**CLUHP3 (Putative protein CLUHP3) in Homo sapiens**

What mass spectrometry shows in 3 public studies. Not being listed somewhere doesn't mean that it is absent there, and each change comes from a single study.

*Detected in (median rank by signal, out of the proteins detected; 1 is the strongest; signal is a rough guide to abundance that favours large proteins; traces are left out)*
* cerebral organoids [#3400 of 6100 (1 study)]

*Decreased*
* day 3 of neuronal differentiation vs undifferentiated iPSCs [human KOLF2.1J iPSCs differentiated into neurons in culture]: 2.5-fold (n=5)
* 10 µM TCBPA vs DMSO (8 days) [in vitro differentiated human SGBS adipocytes]: 2.8-fold (n=4)